== Manf (Mesencephalic astrocyte-derived neurotrophic factor), Rattus norvegicus [P0C5H9] ==

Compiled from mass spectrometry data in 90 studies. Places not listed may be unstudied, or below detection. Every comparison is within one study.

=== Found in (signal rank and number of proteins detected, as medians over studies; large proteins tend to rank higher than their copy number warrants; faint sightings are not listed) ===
  spermatocytes; #190 of 4300 (1 study)
  spermatids; #200 of 4200 (1 study)
  bone marrow mesenchymal stromal cells; #450 of 7300 (1 study)
  Sertoli cells; #370 of 4400 (1 study)
  astrocytes; #400 of 3700 (1 study)
  PC12 cells; #450 of 3700 (2 studies, 430 to 470)
  cultured neuronal cells; #580 of 6300 (1 study)
  INS-1E cells; #670 of 6300 (2 studies, 470 to 870)
  RCS cells; #500 of 3400 (1 study)
  prostate; #540 of 3900 (1 study)
  primitive heart tube; #890 of 7100 (1 study)
  testis; #580 of 3000 (4 studies, 340 to 1200)
  liver microtissues; #320 of 880 (1 study)
  liver; #620 of 3300 (12 studies, middle half 560 to 750)
  heart primordium; #1000 of 7200 (1 study)
  primary hepatocytes; #580 of 2200 (1 study)
  right atrium; #950 of 5700 (1 study)
  submandibular gland; #880 of 4700 (1 study)
  visual cortex; #570 of 1900 (1 study)
  glomerulus; #1100 of 6200 (1 study)
  atrial cardiomyocytes; #900 of 4400 (1 study)
  kidney tubules; #1100 of 5900 (1 study)
  lung; #1000 of 5100 (3 studies, 870 to 1600)
  left atrium; #1100 of 5600 (1 study)
  spleen; #770 of 2600 (1 study)
  cardiac fibroblasts; #810 of 2800 (1 study)
  spinal cord; #1200 of 5500 (4 studies, 1000 to 1700)
  INS-1 832/13 cells; #880 of 3200 (1 study)
  R28 cells; #1000 of 4200 (1 study)
  heart left ventricle; #960 of 3400 (3 studies, 280 to 1700)
  cardiomyocytes; #1000 of 3500 (4 studies, 520 to 1600)
  cardiomyocyte-neuron co-culture; #860 of 2500 (1 study)
  heart; #1200 of 4000 (11 studies, middle half 960 to 1600)
  oligodendrocyte precursor cells; #1100 of 3400 (1 study)
  left ventricle; #1400 of 5400 (1 study)
  right ventricle; #1400 of 5300 (1 study)
  colon; #880 of 1800 (1 study)
  cortical neurons; #1200 of 3300 (2 studies, 660 to 1800)
  bronchoalveolar lavage fluid; #750 of 1100 (1 study)
  thymus; #1400 of 3800 (1 study)
  kidney; #1500 of 4000 (6 studies, 1100 to 2600)
  blood; #880 of 1400 (1 study)
  cerebral cortex; #1500 of 3900 (1 study)
  nucleus accumbens; #1900 of 5900 (2 studies)
  neurointermediate lobe of pituitary; #2200 of 7400 (2 studies, 1600 to 2800)
  lateral septum; #1600 of 3800 (1 study)
  ovary; #1300 of 2400 (1 study)
  medial prefrontal cortex; #1800 of 4500 (1 study)
  heart ventricle; #1300 of 2100 (1 study)
  trigeminal ganglion; #2000 of 4800 (1 study)
  frontal cortex; #2200 of 5800 (2 studies, 1800 to 2600)
  brain; #1800 of 3400 (6 studies, 1400 to 2600)
  INS-1 cells; #2200 of 5000 (1 study)
  medial amygdala; #2100 of 4500 (1 study)
  neocortex; #1900 of 3300 (1 study)
  hippocampus; #2400 of 4800 (7 studies, 1300 to 2800)
  NR8383 cells; #3000 of 6000 (1 study)

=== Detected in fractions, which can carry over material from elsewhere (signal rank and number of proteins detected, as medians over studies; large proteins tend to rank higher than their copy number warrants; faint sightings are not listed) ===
  INS-1E cells, membranes; #400 of 9300 (1 study)
  NR8383 cells, culture medium; #130 of 780 (1 study)
  NR8383 macrophages, culture medium; #130 of 540 (1 study)
  liver, microsomes; #570 of 5400 (1 study)
  L6 myoblasts, membranes; #1300 of 6200 (1 study)
  frontal cortex, synaptosomes; #1500 of 6700 (1 study)

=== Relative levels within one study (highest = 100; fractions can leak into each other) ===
  liver 100, testis 54, spleen 17, heart 13, down to skeletal muscle 5
  testis 100, lung 60, skeletal muscle 51, kidney 36
  liver 100, testis 87, kidney 29, brain 22
  fractions of INS-1E cells: membranes 100, whole 41, nucleus 6, cytoplasm 2

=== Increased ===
  bile acid diet (1% w/w, 10 days) vs control diet, in colonic epithelial cells isolated from male Wistar Munich rats: 1.3x (n=5)

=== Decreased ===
  7-day myotubes vs undifferentiated myoblasts, in membrane-enriched fraction of rat L6 myoblast cell line differentiated into myotubes: 1.5x (n=3)

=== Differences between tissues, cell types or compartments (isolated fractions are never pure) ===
  brain vs liver, in Rattus norvegicus: 4.7x lower (n=3)
  defect callus with scaffold vs contralateral bone, non-diabetic rats, 21 days, in femoral bone tissue of rats: 1.6x higher (n=4)
  defect callus with scaffold vs contralateral bone, diabetic rats, 21 days, in femoral bone tissue of rats: 2.1x higher (n=4)
  cytoplasm vs total lysate, in Rattus norvegicus INS-1E cells: 21x lower (n=3)
  membrane fraction vs total lysate, in Rattus norvegicus INS-1E cells: 2x higher (n=3)
  nucleus vs total lysate, in Rattus norvegicus INS-1E cells: 7.2x lower (n=3)
  kidney vs liver, in Rattus norvegicus: 3.5x lower (n=3)
  liver vs brain, in Rattus norvegicus: 13x higher (n=8, technical repeats)
  right atrium vs right ventricle, in heart tissue of rats: 1.5x higher (n=3)
  leg muscle vs kidney, in Rattus norvegicus: 1.5x higher (n=4)
  testis vs kidney, in Rattus norvegicus: 2.9x higher (n=4)